## Toxoplasma gondii Actin depolymerizing factor ADF (TGGT1_220400)

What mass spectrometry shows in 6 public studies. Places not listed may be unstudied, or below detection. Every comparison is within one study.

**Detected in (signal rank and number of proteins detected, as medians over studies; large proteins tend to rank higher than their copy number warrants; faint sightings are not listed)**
• cultured cells — no. 27 of 2600 (1 study)
• tachyzoites — no. 130 of 4400 (3 studies, 32 to 210)

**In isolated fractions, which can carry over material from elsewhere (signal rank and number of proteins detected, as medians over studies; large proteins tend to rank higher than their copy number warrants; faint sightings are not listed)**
• tachyzoites, secreted proteins — no. 58 of 610 (1 study)
• tachyzoites, vesicle-depleted supernatant — no. 71 of 510 (1 study)

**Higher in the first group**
• Toxoplasma gondii infection vs uninfected [cultured human cells]: quantified only in infected (n=6)